## Serum proteome of pregnant women with and without Zika virus infection

Serum was collected from pregnant women: healthy controls, and Zika virus-infected women carrying fetuses with or without microcephaly. Zika virus can cross the placenta and cause Congenital Zika Syndrome, which is usually diagnosed only after birth. Whole serum was digested and analysed by label-free shotgun proteomics, and this page combines all groups to show which proteins make up maternal serum.

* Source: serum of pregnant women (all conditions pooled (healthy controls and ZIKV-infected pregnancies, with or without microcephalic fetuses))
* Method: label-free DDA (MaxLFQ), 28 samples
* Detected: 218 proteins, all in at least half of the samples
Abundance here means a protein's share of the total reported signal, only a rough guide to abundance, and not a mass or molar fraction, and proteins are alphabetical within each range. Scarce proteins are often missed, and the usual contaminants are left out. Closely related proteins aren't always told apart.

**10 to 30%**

| Gene | Description |
| --- | --- |
| ALB | Albumin |
| IGHG1 | Immunoglobulin heavy constant gamma 1 |

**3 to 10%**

| Symbol | Protein name |
| --- | --- |
| APOA1 | Apolipoprotein A-I |
| HP | Haptoglobin |
| IGKC | Immunoglobulin kappa constant |
| IGLC2 | Immunoglobulin lambda constant 2 |
| SERPINA1 | Alpha-1-antitrypsin |
| TF | Serotransferrin |

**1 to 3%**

| Gene name | Name |
| --- | --- |
| A2M | Alpha-2-macroglobulin |
| C3 | Complement C3 |
| HPX | Hemopexin |
| IGHA1 | Immunoglobulin heavy constant alpha 1 |
| IGHG2 | Immunoglobulin heavy constant gamma 2 |
| IGHM | Immunoglobulin heavy constant mu |
| IGLL5 | Immunoglobulin lambda-like polypeptide 5 |
| ORM1 | Alpha-1-acid glycoprotein 1 |
| TTR | Transthyretin |

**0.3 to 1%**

| Gene | Description |
| --- | --- |
| A1BG | Alpha-1B-glycoprotein |
| AGT | Angiotensinogen |
| AHSG | Alpha-2-HS-glycoprotein |
| C4B | Complement C4-B |
| CLU | Clusterin |
| CP | Ceruloplasmin |
| GC | Vitamin D-binding protein |
| IGHG3 | Immunoglobulin heavy constant gamma 3 |
| IGHG4 | Immunoglobulin heavy constant gamma 4 |
| IGHV3-7 | Immunoglobulin heavy variable 3-7 |
| IGHV3-72 | Immunoglobulin heavy variable 3-72 |
| IGHV4-34 | Immunoglobulin heavy variable 4-34 |
| IGKV2D-29 | Immunoglobulin kappa variable 2D-29 |
| IGKV3-11 | Immunoglobulin kappa variable 3-11 |
| IGKV3-20 | Immunoglobulin kappa variable 3-20 |
| ITIH1 | Inter-alpha-trypsin inhibitor heavy chain H1 |
| ITIH2 | Inter-alpha-trypsin inhibitor heavy chain H2 |
| KNG1 | Kininogen-1 |
| ORM2 | Alpha-1-acid glycoprotein 2 |
| PLG | Plasminogen |
| SERPINA3 | Alpha-1-antichymotrypsin |
| SERPING1 | Plasma protease C1 inhibitor |
| VTN | Vitronectin |

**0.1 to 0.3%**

| Gene name | Description |
| --- | --- |
| AFM | Afamin |
| AMBP | Protein AMBP |
| APCS | Serum amyloid P-component |
| APOA2 | Apolipoprotein A-II |
| APOA4 | Apolipoprotein A-IV |
| APOB | Apolipoprotein B-100 |
| APOC1 | Apolipoprotein C-I |
| APOC3 | Apolipoprotein C-III |
| APOD | Apolipoprotein D |
| APOE | Apolipoprotein E |
| APOH | Beta-2-glycoprotein 1 |
| AZGP1 | Zinc-alpha-2-glycoprotein |
| C4A | Complement C4-A |
| C4BPA | C4b-binding protein alpha chain |
| C9 | Complement component C9 |
| CFB | Complement factor B |
| CFH | Complement factor H |
| F2 | Prothrombin |
| FGG | Fibrinogen gamma chain |
| HPR | Haptoglobin-related protein |
| HRG | Histidine-rich glycoprotein |
| IGHA2 | Immunoglobulin heavy constant alpha 2 |
| IGHV3-74 | Immunoglobulin heavy variable 3-74 |
| IGKV4-1 | Immunoglobulin kappa variable 4-1 |
| IGLV1-47 | Immunoglobulin lambda variable 1-47 |
| IGLV3-21 | Immunoglobulin lambda variable 3-21 |
| JCHAIN | Immunoglobulin J chain |
| PON1 | Serum paraoxonase/arylesterase 1 |
| PZP | Pregnancy zone protein |
| SAA4 | Serum amyloid A-4 protein |
| SERPINA6 | Corticosteroid-binding globulin |
| SERPINC1 | Antithrombin-III |
| SERPIND1 | Heparin cofactor 2 |
| SERPINF2 | Alpha-2-antiplasmin |

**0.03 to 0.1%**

| Gene | Description |
| --- | --- |
| ACTB | Actin, cytoplasmic 1 |
| APOL1 | Apolipoprotein L1 |
| APOM | Apolipoprotein M |
| C1R | Complement C1r subcomponent |
| C1S | Complement C1s subcomponent |
| C5 | Complement C5 |
| C6 | Complement component C6 |
| C7 | Complement component C7 |
| C8B | Complement component C8 beta chain |
| C8G | Complement component C8 gamma chain |
| CA1 | Carbonic anhydrase 1 |
| CD5L | CD5 antigen-like |
| CFHR2 | Complement factor H-related protein 2 |
| CFI | Complement factor I |
| CLEC3B | Tetranectin |
| CPN2 | Carboxypeptidase N subunit 2 |
| F12 | Coagulation factor XII |
| FCN3 | Ficolin-3 |
| FGA | Fibrinogen alpha chain |
| GSN | Gelsolin |
| HBD | Hemoglobin subunit delta |
| IGFALS | Insulin-like growth factor-binding protein complex acid labile subunit |
| IGHD | Immunoglobulin heavy constant delta |
| IGHV1-2 | Immunoglobulin heavy variable 1-2 |
| IGHV1-46 | Immunoglobulin heavy variable 1-46 |
| IGHV3-49 | Immunoglobulin heavy variable 3-49 |
| IGHV3-9 | Immunoglobulin heavy variable 3-9 |
| IGHV5-51 | Immunoglobulin heavy variable 5-51 |
| IGKV1-17 | Immunoglobulin kappa variable 1-17 |
| IGKV1-39 | Immunoglobulin kappa variable 1-39 |
| IGKV1-5 | Immunoglobulin kappa variable 1-5 |
| IGKV1-8 | Immunoglobulin kappa variable 1-8 |
| IGKV1D-33 | Immunoglobulin kappa variable 1D-33 |
| IGKV2D-24 | Probable non-functional immunoglobulin kappa variable 2D-24 |
| IGKV3D-15 | Immunoglobulin kappa variable 3D-15 |
| IGLV1-51 | Immunoglobulin lambda variable 1-51 |
| IGLV3-10 | Immunoglobulin lambda variable 3-10 |
| IGLV3-27 | Immunoglobulin lambda variable 3-27 |
| IGLV7-46 | Immunoglobulin lambda variable 7-46 |
| ITIH3 | Inter-alpha-trypsin inhibitor heavy chain H3 |
| KLKB1 | Plasma kallikrein |
| LRG1 | Leucine-rich alpha-2-glycoprotein |
| LUM | Lumican |
| PF4 | Platelet factor 4 |
| PGLYRP2 | N-acetylmuramoyl-L-alanine amidase |
| PPBP | Platelet basic protein |
| PROS1 | Vitamin K-dependent protein S |
| PSG1 | Pregnancy-specific beta-1-glycoprotein 1 |
| RBP4 | Retinol-binding protein 4 |
| S100A8 | Protein S100-A8 |
| S100A9 | Protein S100-A9 |
| SERPINA4 | Kallistatin |
| SERPINA7 | Thyroxine-binding globulin |
| SERPINF1 | Pigment epithelium-derived factor |
| SHBG | Sex hormone-binding globulin |

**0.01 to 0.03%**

| Gene name | Description |
| --- | --- |
| ADIPOQ | Adiponectin |
| ATRN | Attractin |
| BTD | Biotinidase |
| C1QB | Complement C1q subcomponent subunit B |
| C1QC | Complement C1q subcomponent subunit C |
| C2 | Complement C2 |
| C4BPB | C4b-binding protein beta chain |
| C8A | Complement component C8 alpha chain |
| CFHR1 | Complement factor H-related protein 1 |
| CNDP1 | Beta-Ala-His dipeptidase |
| CPB2 | Carboxypeptidase B2 |
| CPN1 | Carboxypeptidase N catalytic chain |
| DEFA1 | Neutrophil defensin 1 |
| F10 | Coagulation factor X |
| F13B | Coagulation factor XIII B chain |
| FBLN1 | Fibulin-1 |
| FETUB | Fetuin-B |
| GAPDH | Glyceraldehyde-3-phosphate dehydrogenase |
| GPLD1 | Phosphatidylinositol-glycan-specific phospholipase D |
| GPX3 | Glutathione peroxidase 3 |
| HABP2 | Factor VII-activating protease |
| HBG2 | Hemoglobin subunit gamma-2 |
| IGHV2-26 | Immunoglobulin heavy variable 2-26 |
| IGHV2-70D | Immunoglobulin heavy variable 2-70D |
| IGHV3-15 | Immunoglobulin heavy variable 3-15 |
| IGHV4-28 | Immunoglobulin heavy variable 4-28 |
| IGKV3-7 | Probable non-functional immunoglobulin kappa variable 3-7 |
| IGLC3 | Immunoglobulin lambda constant 3 |
| IGLV1-40 | Immunoglobulin lambda variable 1-40 |
| IGLV2-11 | Immunoglobulin lambda variable 2-11 |
| IGLV6-57 | Immunoglobulin lambda variable 6-57 |
| LBP | Lipopolysaccharide-binding protein |
| LCAT | Phosphatidylcholine-sterol acyltransferase |
| LGALS3BP | Galectin-3-binding protein |
| PRDX2 | Peroxiredoxin-2 |
| RPS27A | Ubiquitin-ribosomal protein eS31 fusion protein |
| SERPINA5 | Plasma serine protease inhibitor |
| THBS1 | Thrombospondin-1 |

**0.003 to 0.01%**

| Gene name | Name |
| --- | --- |
| APOC2 | Apolipoprotein C-II |
| APOC4 | Apolipoprotein C-IV |
| BCHE | Cholinesterase |
| BLVRB | Flavin reductase (NADPH) |
| C1RL | Complement C1r subcomponent-like protein |
| CA2 | Carbonic anhydrase 2 |
| CAT | Catalase |
| CD14 | Monocyte differentiation antigen CD14 |
| CETP | Cholesteryl ester transfer protein |
| CFD | Complement factor D |
| ECM1 | Extracellular matrix protein 1 |
| F5 | Coagulation factor V |
| F9 | Coagulation factor IX |
| FCGBP | IgGFc-binding protein |
| IGFBP3 | Insulin-like growth factor-binding protein 3 |
| IGHV1-24 | Immunoglobulin heavy variable 1-24 |
| IGHV4-4 | Immunoglobulin heavy variable 4-4 |
| IGKV6D-21 | Immunoglobulin kappa variable 6D-21 |
| IGLL1 | Immunoglobulin lambda-like polypeptide 1 |
| IGLV3-1 | Immunoglobulin lambda variable 3-1 |
| IGLV3-19 | Immunoglobulin lambda variable 3-19 |
| IGLV9-49 | Immunoglobulin lambda variable 9-49 |
| LCP1 | Plastin-2 |
| LPA | Apolipoprotein(a) |
| MASP2 | Mannan-binding lectin serine protease 2 |
| MST1 | Hepatocyte growth factor-like protein |
| PFN1 | Profilin-1 |
| PIGR | Polymeric immunoglobulin receptor |
| PLTP | Phospholipid transfer protein |
| PRG4 | Proteoglycan 4 |
| PROC | Vitamin K-dependent protein C |
| PROZ | Vitamin K-dependent protein Z |
| QSOX1 | Sulfhydryl oxidase 1 |
| SELENOP | Selenoprotein P |
| SERPINA10 | Protein Z-dependent protease inhibitor |
| TGFBI | Transforming growth factor-beta-induced protein ig-h3 |
| VWF | von Willebrand factor |

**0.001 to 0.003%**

| Gene | Protein |
| --- | --- |
| APMAP | Adipocyte plasma membrane-associated protein |
| COMP | Cartilage oligomeric matrix protein |
| FCN2 | Ficolin-2 |
| GP1BA | Platelet glycoprotein Ib alpha chain |
| GP5 | Platelet glycoprotein V |
| HGFAC | Hepatocyte growth factor activator serine protease |
| JUP | Junction plakoglobin |
| LDHB | L-lactate dehydrogenase B chain |
| MASP1 | Mannan-binding lectin serine protease 1 |
| PGK1 | Phosphoglycerate kinase 1 |
| PPIA | Peptidyl-prolyl cis-trans isomerase A |
| PRTN3 | Myeloblastin |
| SELL | L-selectin |
| TFRC | Transferrin receptor protein 1 |

Albumin, immunoglobulin chains, alpha-1-antitrypsin, apolipoprotein A-I, transferrin and haptoglobin lead the list, as expected for undepleted serum dominated by liver-secreted and immune proteins. Several proteins later proposed as candidate markers of the syndrome, such as inter-alpha-trypsin inhibitor heavy chain H2 and selenoprotein P, are detected at lower levels. Values are each protein's share of the total protein signal, not absolute amounts, and the 28 replicates derive from 25 women's samples, so they are not all independent individuals.